Title: Pseudomonas phage phiKZ dTMP kinase (Q8SCX4)

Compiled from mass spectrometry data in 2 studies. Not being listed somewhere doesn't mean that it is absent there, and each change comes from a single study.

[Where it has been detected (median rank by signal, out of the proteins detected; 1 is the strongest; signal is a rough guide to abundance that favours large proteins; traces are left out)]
  cultured cells (Pseudomonas aeruginosa with Pseudomonas phage phiKZ) [rank 320 of 3000 (2 studies, 300 to 340)]

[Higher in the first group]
  phiKZ infection (5 min) vs uninfected, without Juk [Pseudomonas aeruginosa cells grown in culture]: 10x (n=3)

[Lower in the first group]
  Juk-expressing vs Juk-lacking cells, both infected with phiKZ for 5 min [Pseudomonas aeruginosa cells grown in culture]: 6.7x (n=3)